Title: Monoglyceride lipase (mgll), Danio rerio

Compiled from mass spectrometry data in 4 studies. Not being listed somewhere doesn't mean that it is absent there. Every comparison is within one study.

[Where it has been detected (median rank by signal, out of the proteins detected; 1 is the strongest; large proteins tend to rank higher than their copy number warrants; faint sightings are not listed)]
ventricle; no. 2200 of 5000 (1 study)
atrium; no. 2200 of 5300 (1 study)
larva; no. 2600 of 6000 (1 study)
liver; no. 2400 of 5200 (1 study)
embryo; no. 4400 of 7700 (1 study)

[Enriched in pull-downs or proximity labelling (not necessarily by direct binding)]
BONCAT (DBCO-agarose click) pull-downs from whole zebrafish larvae; AHA-labeled (4 mM, 48 h) vs unlabeled control: quantified only in AHA 48 h (n=3)